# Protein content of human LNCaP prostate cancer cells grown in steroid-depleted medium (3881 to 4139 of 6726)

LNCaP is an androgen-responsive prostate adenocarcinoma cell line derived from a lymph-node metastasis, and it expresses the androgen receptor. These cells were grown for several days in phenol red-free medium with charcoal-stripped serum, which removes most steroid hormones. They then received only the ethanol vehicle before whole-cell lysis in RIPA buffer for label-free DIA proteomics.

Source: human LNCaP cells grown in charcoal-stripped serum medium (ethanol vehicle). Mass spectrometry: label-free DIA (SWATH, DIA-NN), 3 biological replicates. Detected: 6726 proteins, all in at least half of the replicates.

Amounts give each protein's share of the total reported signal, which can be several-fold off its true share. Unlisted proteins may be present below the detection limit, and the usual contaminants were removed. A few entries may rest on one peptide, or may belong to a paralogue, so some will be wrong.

  MLYCD – Malonyl-CoA decarboxylase, mitochondrial [O95822] — 29 ppm
  EIF2AK4 – eIF-2-alpha kinase GCN2 [Q9P2K8] — 29 ppm
  ERCC2 – General transcription and DNA repair factor IIH helicase subunit XPD [P18074] — 29 ppm
  TMED3 – Transmembrane emp24 domain-containing protein 3 [Q9Y3Q3] — 29 ppm
  TIA1 – Cytotoxic granule associated RNA binding protein TIA1 [P31483] — 29 ppm
  SPATA20 – Spermatogenesis-associated protein 20 [Q8TB22] — 29 ppm
  AKAP9 – A-kinase anchor protein 9 [Q99996] — 29 ppm
  BET1 – BET1 homolog [O15155] — 29 ppm
  MFN2 – Mitofusin-2 [O95140] — 29 ppm
  C5orf24 – UPF0461 protein C5orf24 [Q7Z6I8] — 29 ppm
  MSMO1 – Methylsterol monooxygenase 1 [Q15800] — 29 ppm
  STK3 – Serine/threonine-protein kinase 3 [Q13188] — 29 ppm
  DVL2 – Segment polarity protein dishevelled homolog DVL-2 [O14641] — 29 ppm
  ERI1 – 3'-5' exoribonuclease 1 [Q8IV48] — 29 ppm
  TXN2 – Thioredoxin, mitochondrial [Q99757] — 29 ppm
  ISG20L2 – Interferon-stimulated 20 kDa exonuclease-like 2 [Q9H9L3] — 29 ppm
  CYBC1 – Cytochrome b-245 chaperone 1 [Q9BQA9] — 29 ppm
  RAB27A – Ras-related protein Rab-27A [P51159] — 29 ppm
  B3GNTL1 – Queuosine-tRNA galactosyltransferase [Q67FW5] — 29 ppm
  EML2 – Echinoderm microtubule-associated protein-like 2 [O95834] — 29 ppm
  APPL2 – DCC-interacting protein 13-beta [Q8NEU8] — 29 ppm
  PPP1R3D – Protein phosphatase 1 regulatory subunit 3D [O95685] — 29 ppm
  TAF9B – Transcription initiation factor TFIID subunit 9B [Q9HBM6] — 29 ppm
  DNAAF10 – Dynein axonemal assembly factor 10 [Q96MX6] — 29 ppm
  WASL – Actin nucleation-promoting factor WASL [O00401] — 29 ppm
  CDKN1A – Cyclin-dependent kinase inhibitor 1 [P38936] — 29 ppm
  POLA1 – DNA polymerase alpha catalytic subunit [P09884] — 29 ppm
  NAT1 – Arylamine N-acetyltransferase 1 [P18440] — 29 ppm
  BRD2 – Bromodomain-containing protein 2 [P25440] — 29 ppm
  CORO7 – Coronin-7 [P57737] — 29 ppm
  CHAF1B – Chromatin assembly factor 1 subunit B [Q13112] — 29 ppm
  POLR3F – DNA-directed RNA polymerase III subunit RPC6 [Q9H1D9] — 29 ppm
  PLK1 – Serine/threonine-protein kinase PLK1 [P53350] — 29 ppm
  FKBP15 – FK506-binding protein 15 [Q5T1M5] — 29 ppm
  ITGA5 – Integrin alpha-5 [P08648] — 29 ppm
  STEAP3 – Metalloreductase STEAP3 [Q658P3] — 28 ppm
  ZNF148 – Zinc finger protein 148 [Q9UQR1] — 28 ppm
  RING1 – E3 ubiquitin-protein ligase RING1 [Q06587] — 28 ppm
  DPM3 – Dolichol-phosphate mannosyltransferase subunit 3 [Q9P2X0] — 28 ppm
  RAB11A – Ras-related protein Rab-11A [P62491] — 28 ppm
  LRRC57 – Leucine-rich repeat-containing protein 57 [Q8N9N7] — 28 ppm
  EHMT2 – Histone-lysine N-methyltransferase EHMT2 [Q96KQ7] — 28 ppm
  TIMM29 – Mitochondrial import inner membrane translocase subunit Tim29 [Q9BSF4] — 28 ppm
  CLPTM1L – Lipid scramblase CLPTM1L [Q96KA5] — 28 ppm
  PARP12 – Protein mono-ADP-ribosyltransferase PARP12 [Q9H0J9] — 28 ppm
  PAWR – PRKC apoptosis WT1 regulator protein [Q96IZ0] — 28 ppm
  TBC1D24 – TBC1 domain family member 24 [Q9ULP9] — 28 ppm
  MTFMT – Methionyl-tRNA formyltransferase, mitochondrial [Q96DP5] — 28 ppm
  YTHDF1 – YTH domain-containing family protein 1 [Q9BYJ9] — 28 ppm
  MYD88 – Myeloid differentiation primary response protein MyD88 [Q99836] — 28 ppm
  POP5 – Ribonuclease P/MRP protein subunit POP5 [Q969H6] — 28 ppm
  SPPL2A – Signal peptide peptidase-like 2A [Q8TCT8] — 28 ppm
  VPS72 – Vacuolar protein sorting-associated protein 72 homolog [Q15906] — 28 ppm
  TAPBP – Tapasin [O15533] — 28 ppm
  RIF1 – Telomere-associated protein RIF1 [Q5UIP0] — 28 ppm
  UTP11 – Probable U3 small nucleolar RNA-associated protein 11 [Q9Y3A2] — 28 ppm
  CTDP1 – RNA polymerase II subunit A C-terminal domain phosphatase [Q9Y5B0] — 28 ppm
  RAB24 – Ras-related protein Rab-24 [Q969Q5] — 28 ppm
  CEP97 – Centrosomal protein of 97 kDa [Q8IW35] — 28 ppm
  C1orf122 – Uncharacterized protein C1orf122 [Q6ZSJ8] — 28 ppm
  USP9Y – Ubiquitin carboxyl-terminal hydrolase 9Y [O00507] — 28 ppm
  ZNF254 – Zinc finger protein 254 [O75437] — 28 ppm
  STARD3NL – STARD3 N-terminal-like protein [O95772] — 28 ppm
  TRIM3 – Tripartite motif-containing protein 3 [O75382] — 28 ppm
  DHX57 – Putative ATP-dependent RNA helicase DHX57 [Q6P158] — 28 ppm
  POP7 – Ribonuclease P protein subunit p20 [O75817] — 28 ppm
  FAR1 – Fatty acyl-CoA reductase 1 [Q8WVX9] — 28 ppm
  EXOC8 – Exocyst complex component 8 [Q8IYI6] — 28 ppm
  APP – Amyloid-beta precursor protein [P05067] — 28 ppm
  P3H1 – Prolyl 3-hydroxylase 1 [Q32P28] — 28 ppm
  FANCD2 – Fanconi anemia group D2 protein [Q9BXW9] — 28 ppm
  NAA16 – N-alpha-acetyltransferase 16, NatA auxiliary subunit [Q6N069] — 28 ppm
  SCAF11 – Protein SCAF11 [Q99590] — 28 ppm
  REPIN1 – DNA-binding protein REPIN1 [Q9BWE0] — 28 ppm
  GGA3 – ADP-ribosylation factor-binding protein GGA3 [Q9NZ52] — 28 ppm
  CLASP1 – CLIP-associating protein 1 [Q7Z460] — 28 ppm
  FPGS – Folylpolyglutamate synthase, mitochondrial [Q05932] — 28 ppm
  PRKCA – Protein kinase C alpha type [P17252] — 28 ppm
  HDAC3 – Histone deacetylase 3 [O15379] — 28 ppm
  PPIL2 – RING-type E3 ubiquitin-protein ligase PPIL2 [Q13356] — 28 ppm
  SMYD3 – Histone-lysine N-methyltransferase SMYD3 [Q9H7B4] — 28 ppm
  COX15 – Heme A synthase COX15 [Q7KZN9] — 28 ppm
  MINK1 – Misshapen-like kinase 1 [Q8N4C8] — 28 ppm
  SMPDL3B – Acid sphingomyelinase-like phosphodiesterase 3b [Q92485] — 28 ppm
  PARL – Presenilin-associated rhomboid-like protein, mitochondrial [Q9H300] — 28 ppm
  ACYP2 – Acylphosphatase-2 [P14621] — 28 ppm
  OAT – Ornithine aminotransferase, mitochondrial [P04181] — 28 ppm
  STK38 – Serine/threonine-protein kinase 38 [Q15208] — 28 ppm
  EIF4E2 – Eukaryotic translation initiation factor 4E type 2 [O60573] — 28 ppm
  NSUN6 – tRNA (cytosine(72)-C(5))-methyltransferase NSUN6 [Q8TEA1] — 28 ppm
  ZFYVE19 – Abscission/NoCut checkpoint regulator [Q96K21] — 28 ppm
  ZNF428 – Zinc finger protein 428 [Q96B54] — 28 ppm
  NISCH – Nischarin [Q9Y2I1] — 28 ppm
  CETN2 – Centrin-2 [P41208] — 28 ppm
  FYCO1 – FYVE and coiled-coil domain-containing protein 1 [Q9BQS8] — 28 ppm
  CAAP1 – Caspase activity and apoptosis inhibitor 1 [Q9H8G2] — 28 ppm
  EOGT – EGF domain-specific O-linked N-acetylglucosamine transferase [Q5NDL2] — 28 ppm
  TRIM4 – E3 ubiquitin-protein ligase TRIM4 [Q9C037] — 28 ppm
  MBD2 – Methyl-CpG-binding domain protein 2 [Q9UBB5] — 28 ppm
  MCM3AP – Germinal-center associated nuclear protein [O60318] — 28 ppm
  PRSS8 – Prostasin [Q16651] — 28 ppm
  COX7B – Cytochrome c oxidase subunit 7B, mitochondrial [P24311] — 28 ppm
  SH3PXD2B – SH3 and PX domain-containing protein 2B [A1X283] — 28 ppm
  NOMO2 – BOS complex subunit NOMO2 [Q5JPE7] — 28 ppm
  SLC25A19 – Mitochondrial thiamine pyrophosphate carrier [Q9HC21] — 28 ppm
  FBXO28 – F-box only protein 28 [Q9NVF7] — 28 ppm
  DOCK1 – Dedicator of cytokinesis protein 1 [Q14185] — 28 ppm
  DCAF6 – DDB1- and CUL4-associated factor 6 [Q58WW2] — 28 ppm
  BCAS2 – Pre-mRNA-splicing factor SPF27 [O75934] — 28 ppm
  MED18 – Mediator of RNA polymerase II transcription subunit 18 [Q9BUE0] — 28 ppm
  FASTKD2 – FAST kinase domain-containing protein 2, mitochondrial [Q9NYY8] — 28 ppm
  MTX2 – Metaxin-2 [O75431] — 28 ppm
  TRIP11 – Thyroid receptor-interacting protein 11 [Q15643] — 27 ppm
  WRAP53 – Telomerase Cajal body protein 1 [Q9BUR4] — 27 ppm
  AP3S1 – AP-3 complex subunit sigma-1 [Q92572] — 27 ppm
  PLEKHA5 – Pleckstrin homology domain-containing family A member 5 [Q9HAU0] — 27 ppm
  SOD2 – Superoxide dismutase [Mn], mitochondrial [P04179] — 27 ppm
  FTSJ1 – tRNA (cytidine(32)/guanosine(34)-2'-O)-methyltransferase [Q9UET6] — 27 ppm
  PATZ1 – POZ-, AT hook-, and zinc finger-containing protein 1 [Q9HBE1] — 27 ppm
  CHMP6 – Charged multivesicular body protein 6 [Q96FZ7] — 27 ppm
  CERT1 – Ceramide transfer protein [Q9Y5P4] — 27 ppm
  RIOX2 – Ribosomal oxygenase 2 [Q8IUF8] — 27 ppm
  PPM1B – Protein phosphatase 1B [O75688] — 27 ppm
  USP19 – Ubiquitin carboxyl-terminal hydrolase 19 [O94966] — 27 ppm
  ATP2C1 – Calcium-transporting ATPase type 2C member 1 [P98194] — 27 ppm
  RBM12B – RNA-binding protein 12B [Q8IXT5] — 27 ppm
  BAD – Bcl2-associated agonist of cell death [Q92934] — 27 ppm
  GRB10 – Growth factor receptor-bound protein 10 [Q13322] — 27 ppm
  RFX5 – DNA-binding protein RFX5 [P48382] — 27 ppm
  PDPR – Pyruvate dehydrogenase phosphatase regulatory subunit, mitochondrial [Q8NCN5] — 27 ppm
  S100P – Protein S100-P [P25815] — 27 ppm
  DCAF8 – DDB1- and CUL4-associated factor 8 [Q5TAQ9] — 27 ppm
  RABL2A/RABL2B – Rab-like protein 2A [Q9UBK7] — 27 ppm
  RBM15B – Putative RNA-binding protein 15B [Q8NDT2] — 27 ppm
  ARRB2 – Beta-arrestin-2 [P32121] — 27 ppm
  RECQL5 – ATP-dependent DNA helicase Q5 [O94762] — 27 ppm
  SARAF – Store-operated calcium entry-associated regulatory factor [Q96BY9] — 27 ppm
  OS9 – Protein OS-9 [Q13438] — 27 ppm
  TAF2 – Transcription initiation factor TFIID subunit 2 [Q6P1X5] — 27 ppm
  TMF1 – TATA element modulatory factor [P82094] — 27 ppm
  BPTF – Nucleosome-remodeling factor subunit BPTF [Q12830] — 27 ppm
  EXOC3 – Exocyst complex component 3 [O60645] — 27 ppm
  CHCHD4 – Mitochondrial intermembrane space import and assembly protein 40 [Q8N4Q1] — 27 ppm
  DTWD2 – tRNA-uridine aminocarboxypropyltransferase 2 [Q8NBA8] — 27 ppm
  MYO1B – Unconventional myosin-Ib [O43795] — 27 ppm
  COMMD10 – COMM domain-containing protein 10 [Q9Y6G5] — 27 ppm
  RBM33 – RNA-binding protein 33 [Q96EV2] — 27 ppm
  MT1X – Metallothionein-1X [P80297] — 27 ppm
  GTPBP6 – Putative GTP-binding protein 6 [O43824] — 27 ppm
  NCOR2 – Nuclear receptor corepressor 2 [Q9Y618] — 27 ppm
  FAM111B – Serine protease FAM111B [Q6SJ93] — 27 ppm
  BRD8 – Bromodomain-containing protein 8 [Q9H0E9] — 27 ppm
  PRC1 – Protein regulator of cytokinesis 1 [O43663] — 27 ppm
  DPYSL4 – Dihydropyrimidinase-related protein 4 [O14531] — 27 ppm
  PTGR3 – Prostaglandin reductase 3 [Q8N4Q0] — 27 ppm
  WASHC4 – WASH complex subunit 4 [Q2M389] — 27 ppm
  RRAGC – Ras-related GTP-binding protein C [Q9HB90] — 27 ppm
  CENPB – Major centromere autoantigen B [P07199] — 27 ppm
  TRIM65 – E3 ubiquitin-protein ligase TRIM65 [Q6PJ69] — 27 ppm
  BABAM1 – BRISC and BRCA1-A complex member 1 [Q9NWV8] — 27 ppm
  SREK1 – Splicing regulatory glutamine/lysine-rich protein 1 [Q8WXA9] — 27 ppm
  PSME4 – Proteasome activator complex subunit 4 [Q14997] — 27 ppm
  PML – Protein PML [P29590] — 27 ppm
  MAN2A1 – Alpha-mannosidase 2 [Q16706] — 27 ppm
  MAPK4 – Mitogen-activated protein kinase 4 [P31152] — 27 ppm
  CPSF4 – Cleavage and polyadenylation specificity factor subunit 4 [O95639] — 27 ppm
  ZFYVE16 – Zinc finger FYVE domain-containing protein 16 [Q7Z3T8] — 27 ppm
  ZNF346 – Zinc finger protein 346 [Q9UL40] — 27 ppm
  INTS9 – Integrator complex subunit 9 [Q9NV88] — 27 ppm
  DYNLT1 – Dynein light chain Tctex-type 1 [P63172] — 27 ppm
  ZFAND6 – AN1-type zinc finger protein 6 [Q6FIF0] — 27 ppm
  CCDC93 – Coiled-coil domain-containing protein 93 [Q567U6] — 27 ppm
  NFATC2IP – NFATC2-interacting protein [Q8NCF5] — 27 ppm
  SUGT1 – Protein SGT1 homolog [Q9Y2Z0] — 27 ppm
  RABAC1 – Prenylated Rab acceptor protein 1 [Q9UI14] — 27 ppm
  NSRP1 – Nuclear speckle splicing regulatory protein 1 [Q9H0G5] — 26 ppm
  ARHGEF18 – Rho guanine nucleotide exchange factor 18 [Q6ZSZ5] — 26 ppm
  TAF6L – TAF6-like RNA polymerase II p300/CBP-associated factor-associated factor 65 kDa subunit 6L [Q9Y6J9] — 26 ppm
  HOOK2 – Protein Hook homolog 2 [Q96ED9] — 26 ppm
  TBC1D5 – TBC1 domain family member 5 [Q92609] — 26 ppm
  USP22 – Ubiquitin carboxyl-terminal hydrolase 22 [Q9UPT9] — 26 ppm
  PIAS4 – E3 SUMO-protein ligase PIAS4 [Q8N2W9] — 26 ppm
  LYRM4 – LYR motif-containing protein 4 [Q9HD34] — 26 ppm
  CTSA – Lysosomal protective protein [P10619] — 26 ppm
  BCL2L1 – Bcl-2-like protein 1 [Q07817] — 26 ppm
  ADGRG6 – Adhesion G-protein coupled receptor G6 [Q86SQ4] — 26 ppm
  MZT2B – Mitotic-spindle organizing protein 2B [Q6NZ67] — 26 ppm
  MRPL33 – Large ribosomal subunit protein bL33m [O75394] — 26 ppm
  PARS2 – Probable proline--tRNA ligase, mitochondrial [Q7L3T8] — 26 ppm
  PEX3 – Peroxisomal biogenesis factor 3 [P56589] — 26 ppm
  TMEM186 – Transmembrane protein 186 [Q96B77] — 26 ppm
  CACNB3 – Voltage-dependent L-type calcium channel subunit beta-3 [P54284] — 26 ppm
  GEMIN8 – Gem-associated protein 8 [Q9NWZ8] — 26 ppm
  MAIP1 – m-AAA protease-interacting protein 1, mitochondrial [Q8WWC4] — 26 ppm
  CCNB1 – G2/mitotic-specific cyclin-B1 [P14635] — 26 ppm
  CTU2 – Cytoplasmic tRNA 2-thiolation protein 2 [Q2VPK5] — 26 ppm
  PRKACA – cAMP-dependent protein kinase catalytic subunit alpha [P17612] — 26 ppm
  CDC16 – Cell division cycle protein 16 homolog [Q13042] — 26 ppm
  RRP8 – Ribosomal RNA-processing protein 8 [O43159] — 26 ppm
  ERAP1 – Endoplasmic reticulum aminopeptidase 1 [Q9NZ08] — 26 ppm
  UPF2 – Regulator of nonsense transcripts 2 [Q9HAU5] — 26 ppm
  POM121C – Nuclear envelope pore membrane protein POM 121C [A8CG34] — 26 ppm
  PARG – Poly(ADP-ribose) glycohydrolase [Q86W56] — 26 ppm
  MECP2 – Methyl-CpG-binding protein 2 [P51608] — 26 ppm
  SLC4A7 – Sodium bicarbonate cotransporter 3 [Q9Y6M7] — 26 ppm
  RBM27 – RNA-binding protein 27 [Q9P2N5] — 26 ppm
  DSC2 – Desmocollin-2 [Q02487] — 26 ppm
  PACSIN3 – Protein kinase C and casein kinase substrate in neurons protein 3 [Q9UKS6] — 26 ppm
  TBC1D13 – TBC1 domain family member 13 [Q9NVG8] — 26 ppm
  DIAPH2 – Protein diaphanous homolog 2 [O60879] — 26 ppm
  THG1L – Probable tRNA(His) guanylyltransferase [Q9NWX6] — 26 ppm
  HAUS5 – HAUS augmin-like complex subunit 5 [O94927] — 26 ppm
  PCCA – Propionyl-CoA carboxylase alpha chain, mitochondrial [P05165] — 26 ppm
  CIAO3 – Cytosolic iron-sulfur assembly component 3 [Q9H6Q4] — 26 ppm
  HEATR3 – HEAT repeat-containing protein 3 [Q7Z4Q2] — 26 ppm
  TAB1 – TGF-beta-activated kinase 1 and MAP3K7-binding protein 1 [Q15750] — 26 ppm
  NUDT12 – NAD-capped RNA hydrolase NUDT12 [Q9BQG2] — 26 ppm
  BRD3 – Bromodomain-containing protein 3 [Q15059] — 26 ppm
  PIAS2 – E3 SUMO-protein ligase PIAS2 [O75928] — 26 ppm
  MT-ND2 – NADH-ubiquinone oxidoreductase chain 2 [P03891] — 26 ppm
  UTP25 – U3 small nucleolar RNA-associated protein 25 homolog [Q68CQ4] — 26 ppm
  ZC3H7A – Zinc finger CCCH domain-containing protein 7A [Q8IWR0] — 26 ppm
  SPC25 – Kinetochore protein Spc25 [Q9HBM1] — 26 ppm
  CLTCL1 – Clathrin heavy chain 2 [P53675] — 26 ppm
  PUM2 – Pumilio homolog 2 [Q8TB72] — 26 ppm
  ASCC1 – Activating signal cointegrator 1 complex subunit 1 [Q8N9N2] — 26 ppm
  TMBIM1 – Protein lifeguard 3 [Q969X1] — 26 ppm
  UEVLD – Ubiquitin-conjugating enzyme E2 variant 3 [Q8IX04] — 26 ppm
  PALLD – Palladin [Q8WX93] — 26 ppm
  POLR1F – DNA-directed RNA polymerase I subunit RPA43 [Q3B726] — 26 ppm
  SQOR – Sulfide:quinone oxidoreductase, mitochondrial [Q9Y6N5] — 26 ppm
  CRYZL1 – Quinone oxidoreductase-like protein 1 [O95825] — 26 ppm
  RNF214 – RING finger protein 214 [Q8ND24] — 26 ppm
  RGS10 – Regulator of G-protein signaling 10 [O43665] — 26 ppm
  TUT1 – Speckle targeted PIP5K1A-regulated poly(A) polymerase [Q9H6E5] — 26 ppm
  ENOSF1 – Mitochondrial enolase superfamily member 1 [Q7L5Y1] — 26 ppm
  PLEKHG3 – Pleckstrin homology domain-containing family G member 3 [A1L390] — 26 ppm
  KAT7 – Histone acetyltransferase KAT7 [O95251] — 26 ppm
  UBAP1 – Ubiquitin-associated protein 1 [Q9NZ09] — 26 ppm
  OTUD7B – OTU domain-containing protein 7B [Q6GQQ9] — 26 ppm
  SIRT1 – NAD-dependent protein deacetylase sirtuin-1 [Q96EB6] — 26 ppm
  TRMT6 – tRNA (adenine(58)-N(1))-methyltransferase non-catalytic subunit TRM6 [Q9UJA5] — 26 ppm
  AAR2 – Protein AAR2 homolog [Q9Y312] — 26 ppm
  BOD1L1 – Biorientation of chromosomes in cell division protein 1-like 1 [Q8NFC6] — 26 ppm
  COX14 – Cytochrome c oxidase assembly protein COX14 [Q96I36] — 26 ppm
  LMF2 – Lipase maturation factor 2 [Q9BU23] — 26 ppm
  GMEB2 – Glucocorticoid modulatory element-binding protein 2 [Q9UKD1] — 26 ppm
  NCS1 – Neuronal calcium sensor 1 [P62166] — 26 ppm
  CDC45 – Cell division control protein 45 homolog [O75419] — 26 ppm
  CRELD1 – Protein disulfide isomerase CRELD1 [Q96HD1] — 26 ppm
  DLGAP4 – Disks large-associated protein 4 [Q9Y2H0] — 26 ppm
  DCTN3 – Dynactin subunit 3 [O75935] — 26 ppm
  PIK3CD – Phosphatidylinositol 4,5-bisphosphate 3-kinase catalytic subunit delta isoform [O00329] — 26 ppm
  FITM2 – Acyl-coenzyme A diphosphatase FITM2 [Q8N6M3] — 26 ppm
  IDUA – Alpha-L-iduronidase [P35475] — 26 ppm
  TMEM238 – Transmembrane protein 238 [C9JI98] — 26 ppm
  HLA-C – HLA class I histocompatibility antigen, C alpha chain [P10321] — 26 ppm
  TDG – G/T mismatch-specific thymine DNA glycosylase [Q13569] — 26 ppm
  NFXL1 – NF-X1-type zinc finger protein NFXL1 [Q6ZNB6] — 26 ppm